## Oryza sativa P0498E12.115, Os08g0159100 protein

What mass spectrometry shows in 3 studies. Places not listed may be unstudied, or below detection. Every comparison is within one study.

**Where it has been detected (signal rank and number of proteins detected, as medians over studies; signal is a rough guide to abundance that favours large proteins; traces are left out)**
- seed; rank 1100 of 6000 (1 study)
- leaf; rank 4000 of 7700 (2 studies, 3100 to 4900)

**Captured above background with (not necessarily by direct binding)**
- pull-downs from native extracts of 2-week-old rice seedlings | pull-down from GPX1-overexpressing line vs wild type | 4× (n=3)

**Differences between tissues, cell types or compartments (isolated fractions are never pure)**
- Oryza sativa | seed vs leaf | 7.8× higher (n=3)